TGGT1_266080 (Uncharacterized protein) in Toxoplasma gondii

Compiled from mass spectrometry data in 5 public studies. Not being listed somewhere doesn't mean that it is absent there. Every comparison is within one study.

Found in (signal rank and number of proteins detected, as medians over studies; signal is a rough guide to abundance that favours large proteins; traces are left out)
  tachyzoites; #1000 of 4400 (3 studies, 970 to 1600)
  cultured cells; #1000 of 2600 (1 study)

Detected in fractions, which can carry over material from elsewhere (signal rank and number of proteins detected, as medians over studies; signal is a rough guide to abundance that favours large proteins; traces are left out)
  tachyzoites, cytoskeleton; #150 of 980 (1 study)